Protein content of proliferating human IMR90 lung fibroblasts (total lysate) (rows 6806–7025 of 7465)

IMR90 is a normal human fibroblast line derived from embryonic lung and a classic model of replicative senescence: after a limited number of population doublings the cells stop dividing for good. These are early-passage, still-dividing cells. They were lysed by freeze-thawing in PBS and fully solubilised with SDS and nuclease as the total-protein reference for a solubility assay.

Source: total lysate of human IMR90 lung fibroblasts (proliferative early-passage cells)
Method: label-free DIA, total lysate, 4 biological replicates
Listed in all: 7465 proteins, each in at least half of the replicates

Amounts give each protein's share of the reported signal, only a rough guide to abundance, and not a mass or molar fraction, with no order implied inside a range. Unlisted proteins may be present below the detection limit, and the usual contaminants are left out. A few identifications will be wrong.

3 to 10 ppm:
PCNA-associated factor (A0A0U1RQM0); Major facilitator superfamily domain containing 14A (A0A1W2PQ13); Tripartite motif-containing protein 2 (A0A6Q8PF18); Adenosine deaminase (ADA); Adenylate cyclase type 7 (ADCY7); AF4/FMR2 family member 4 (AFF4); Transcription factor Gibbin (AHDC1); A-kinase anchor protein 13 (AKAP13); Aldo-keto reductase family 1 member C2 (AKR1C2); Alsin (ALS2).
Activating molecule in BECN1-regulated autophagy protein 1 (AMBRA1); Anaphase-promoting complex subunit 16 (ANAPC16); Serine/threonine-protein phosphatase 6 regulatory ankyrin repeat subunit B (ANKRD44); Rho GTPase-activating protein 5 (ARHGAP5); Rho guanine nucleotide exchange factor 10-like protein (ARHGEF10L); AT-rich interactive domain-containing protein 3A (ARID3A); Armadillo repeat-containing protein 5 (ARMC5); Aryl hydrocarbon receptor nuclear translocator (ARNT); Splicing regulator ARVCF (ARVCF); Alpha-tubulin N-acetyltransferase 1 (ATAT1).
Cyclic AMP-dependent transcription factor ATF-7 (ATF7); Activating transcription factor 7-interacting protein 1 (ATF7IP); Atrophin-1 (ATN1); ATP synthase peripheral stalk subunit F6, mitochondrial (ATP5PF); B-cell lymphoma 3 protein (BCL3); Bifunctional apoptosis regulator (BFAR); Bridge-like lipid transfer protein family member 3B (BLTP3B); Nucleosome-remodeling factor subunit BPTF (BPTF); BTB/POZ domain-containing protein 8 (BTBD8); Uncharacterized protein C6orf136 (C6orf136).
Splicing factor C9orf78 (C9orf78); Cas scaffolding protein family member 4 (CASS4); Collagen and calcium-binding EGF domain-containing protein 1 (CCBE1); Coiled-coil domain-containing protein 102A (CCDC102A); Coiled-coil domain-containing protein 12 (CCDC12); Coiled-coil domain-containing protein 97 (CCDC97); G1/S-specific cyclin-D3 (CCND3); Hsp90 co-chaperone Cdc37-like 1 (CDC37L1); Cerebellar degeneration-related protein 2 (CDR2); Centrosome-associated protein 350 (CEP350).
Centrosomal protein of 85 kDa (CEP85); Cilia- and flagella-associated protein 410 (CFAP410); E3 ubiquitin-protein ligase CHFR (CHFR); Metal transporter CNNM3 (CNNM3); Consortin (CNST); Ubiquinone biosynthesis O-methyltransferase, mitochondrial (COQ3); Atrial natriuretic peptide-converting enzyme (CORIN); Protein cereblon (CRBN); Very large A-kinase anchor protein (CRYBG3); Casein kinase I isoform gamma-3 (CSNK1G3).
CTD small phosphatase-like protein (CTDSPL); Cardiotrophin-1 (CTF1); CUE domain-containing protein 1 (CUEDC1); Spliceosome-associated protein CWC27 homolog (CWC27); DENN domain-containing protein 10 (DENND10); Disks large homolog 3 (DLG3); Deoxynucleotidyltransferase terminal-interacting protein 1 (DNTTIP1); Dihydropyrimidine dehydrogenase [NADP(+)] (DPYD); RNA/RNP complex-1-interacting phosphatase (DUSP11); Cytoplasmic dynein 2 light intermediate chain 1 (DYNC2LI1).
RNA polymerase II elongation factor ELL2 (ELL2); BRCA2-interacting transcriptional repressor EMSY (EMSY); Epiplakin (EPPK1); Ethanolamine kinase 1 (ETNK1); Protein C-ets-1 (ETS1); Histone-lysine N-methyltransferase EZH2 (EZH2); Serine protease FAM111B (FAM111B); FERM, ARHGEF and pleckstrin domain-containing protein 2 (FARP2); F-box only protein 42 (FBXO42); F-BAR and double SH3 domains protein 2 (FCHSD2).
Formin-2 (FMN2); Fucose mutarotase (FUOM); Polypeptide N-acetylgalactosaminyltransferase 11 (GALNT11); Flap endonuclease GEN homolog 1 (GEN1); Zinc finger protein GLI2 (GLI2); Guanine nucleotide-binding protein G(I)/G(S)/G(T) subunit beta-1 (GNB1); G patch domain-containing protein 4 (GPATCH4); Glycerophosphocholine phosphodiesterase GPCPD1 (GPCPD1); Transmembrane glycoprotein NMB (GPNMB); Gasdermin-A (GSDMA).
Guanosine-3',5'-bis(diphosphate) 3'-pyrophosphohydrolase MESH1 (HDDC3); DNA helicase B (HELB); HIG1 domain family member 2A, mitochondrial (HIGD2A); Hyaluronan mediated motility receptor (HMMR); Inhibitor of Bruton tyrosine kinase (IBTK); Interferon-related developmental regulator 1 (IFRD1); Intraflagellar transport protein 172 homolog (IFT172); Inositol polyphosphate 4-phosphatase type II (INPP4B); Interferon-stimulated gene 20 kDa protein (ISG20); Inositol-trisphosphate 3-kinase C (ITPKC).
Tyrosine-protein kinase JAK2 (JAK2); Kazrin (KAZN); Potassium calcium-activated channel subfamily N member 2 (KCNN2); BTB/POZ domain-containing protein KCTD2 (KCTD2); Protein KHNYN (KHNYN); UPF0606 protein KIAA1549 (KIAA1549); Kinase suppressor of Ras 1 (KSR1); Lethal(3)malignant brain tumor-like protein 3 (L3MBTL3); EKC/KEOPS complex subunit LAGE3 (LAGE3); Ligand-dependent nuclear receptor-interacting factor 1 (LRIF1).
Membrane-associated guanylate kinase, WW and PDZ domain-containing protein 2 (MAGI2); Methionine--tRNA ligase, mitochondrial (MARS2); Membrane-bound transcription factor site-1 protease (MBTPS1); Protein MCM10 homolog (MCM10); MAPK regulated corepressor interacting protein 2 (MCRIP2); NADP-dependent malic enzyme, mitochondrial (ME3); RNA-binding protein MEX3A (MEX3A); RNA-binding protein MEX3B (MEX3B); Mid1-interacting protein 1 (MID1IP1); Translation initiation factor IF-3, mitochondrial (MTIF3).
Mitochondrial nucleoid-associated protein 1 (MTNAP1); Unconventional myosin-XIX (MYO19); Nuclear receptor coactivator 7 (NCOA7); Neogenin (NEO1); NF-kappa-B inhibitor epsilon (NFKBIE); Neural proliferation, differentiation and control 1 (NPDC1); Nuclear receptor subfamily 2 group C member 1 (NR2C1); ORC ubiquitin ligase 1 (OBI1); Origin recognition complex subunit 1 (ORC1); Oxysterol-binding protein-related protein 6 (OSBPL6).
Phosphoprotein associated with glycosphingolipid-enriched microdomains 1 (PAG1); Paralemmin-1 (PALM); PAN2-PAN3 deadenylation complex subunit PAN3 (PAN3); Pantothenate kinase 1 (PANK1); Phenazine biosynthesis-like domain-containing protein (PBLD); Programmed cell death protein 2-like (PDCD2L); High affinity cAMP-specific and IBMX-insensitive 3',5'-cyclic phosphodiesterase 8A (PDE8A); Peroxisome biogenesis factor 10 (PEX10); Phagosome assembly factor 1 (PHAF1); PH domain leucine-rich repeat-containing protein phosphatase 2 (PHLPP2).
E3 SUMO-protein ligase PIAS1 (PIAS1); E3 SUMO-protein ligase PIAS4 (PIAS4); Progesterone-induced-blocking factor 1 (PIBF1); GPI alpha-1,2-mannosyltransferase 3 (PIGB); Pleckstrin homology domain-containing family H member 3 (PLEKHH3); Pleckstrin homology domain-containing family M member 1 (PLEKHM1); Pleckstrin homology domain-containing family M member 2 (PLEKHM2); Calcium-independent phospholipase A2-gamma (PNPLA8); DNA-directed RNA polymerase III subunit RPC8 (POLR3H); Protease-associated domain-containing protein 1 (PRADC1).
Proline-rich protein 11 (PRR11); Proline-rich protein 14 (PRR14); tRNA pseudouridine synthase-like 1 (PUSL1); PWWP domain-containing protein 2A (PWWP2A); Glutamine and serine-rich protein 1 (QSER1); Rab11 family-interacting protein 1 (RAB11FIP1); E3 ubiquitin-protein ligase RAD18 (RAD18); Ras-associated and pleckstrin homology domains-containing protein 1 (RAPH1); Probable RNA-binding protein 23 (RBM23); RNA-binding protein 33 (RBM33).
E3 ubiquitin-protein ligase RBX1 (RBX1); Ral guanine nucleotide dissociation stimulator-like 2 (RGL2); Serine/threonine-protein kinase RIO3 (RIOK3); Ribonuclease P protein subunit p25 (RPP25); Pseudouridylate synthase RPUSD4, mitochondrial (RPUSD4); Lysine-specific demethylase RSBN1L (RSBN1L); Sphingosine 1-phosphate receptor 1 (S1PR1); Protein salvador homolog 1 (SAV1); Stearoyl-CoA desaturase 5 (SCD5); Selenide, water dikinase 2 (SEPHS2).
Protein SERAC1 (SERAC1); Seizure 6-like protein 2 (SEZ6L2); Protein SHQ1 homolog (SHQ1); Serine/threonine-protein kinase SIK3 (SIK3); Homeobox protein SIX4 (SIX4); Spindle and kinetochore-associated protein 3 (SKA3); Mitochondrial adenyl nucleotide antiporter SLC25A25 (SLC25A25); Neutral amino acid transporter 9 (SLC38A9); Small integral membrane protein 11 (SMIM11); Sorting nexin-13 (SNX13).
Sorting nexin 25 (SNX25); Msx2-interacting protein (SPEN); Spindlin interactor and repressor of chromatin-binding protein (SPINDOC); Protein sprouty homolog 4 (SPRY4); Alpha-N-acetyl-neuraminyl-2,3-beta-galactosyl-1,3-N-acetyl-galactosaminide alpha-2,6-sialyltransferase (ST6GALNAC4); StAR-related lipid transfer protein 5 (STARD5); Suppressor of fused homolog (SUFU); STAGA complex 65 subunit gamma (SUPT7L); TGF-beta-activated kinase 1 and MAP3K7-binding protein 2 (TAB2); Transcriptional adapter 1 (TADA1).
TATA box-binding protein-associated factor RNA polymerase I subunit A (TAF1A); Transcription initiation factor TFIID subunit 9B (TAF9B); TBC1 domain family member 25 (TBC1D25); TBC1 domain family member 7 (TBC1D7); Tectonin beta-propeller repeat-containing protein 1 (TECPR1); Poly(A) RNA polymerase GLD2 (TENT2); TCF3 fusion partner (TFPT); Transmembrane protein 164 (TMEM164); Transmembrane protein 222 (TMEM222); Trinucleotide repeat-containing gene 18 protein (TNRC18).
Tubulin polyglutamylase complex subunit 1 (TPGS1); Trafficking kinesin-binding protein 2 (TRAK2); Tripartite motif-containing protein 46 (TRIM46); Tetratricopeptide repeat protein 21B (TTC21B); Tetratricopeptide repeat protein 33 (TTC33); Speckle targeted PIP5K1A-regulated poly(A) polymerase (TUT1); Thioredoxin-like protein 4B (TXNL4B); Ubiquitin-conjugating enzyme E2 B (UBE2B); Ubiquitin-conjugating enzyme E2 E3 (UBE2E3); UBX domain-containing protein 8 (UBXN8).
BRCA1-A complex subunit RAP80 (UIMC1); Intermembrane lipid transfer protein VPS13B (VPS13B); Vacuolar protein sorting-associated protein 54 (VPS54); von Willebrand factor A domain-containing protein 5A (VWA5A); WW domain-containing adapter protein with coiled-coil (WAC); WD repeat, SAM and U-box domain-containing protein 1 (WDSUB1); Winged helix repair factor 1 (WHR1); Serine/threonine-protein kinase WNK4 (WNK4); Telomerase Cajal body protein 1 (WRAP53); WD repeat-containing protein WRAP73 (WRAP73).
Splicing factor YJU2 (YJU2); Zinc finger and BTB domain-containing protein 21 (ZBTB21); Zinc finger and BTB domain-containing protein 4 (ZBTB4); Zinc finger CCCH domain-containing protein 4 (ZC3H4); Palmitoyltransferase ZDHHC7 (ZDHHC7); Zinc finger E-box-binding homeobox 2 (ZEB2); Protrudin (ZFYVE27); Zinc finger protein 292 (ZNF292); Zinc finger protein 511 (ZNF511); Zinc finger protein 516 (ZNF516).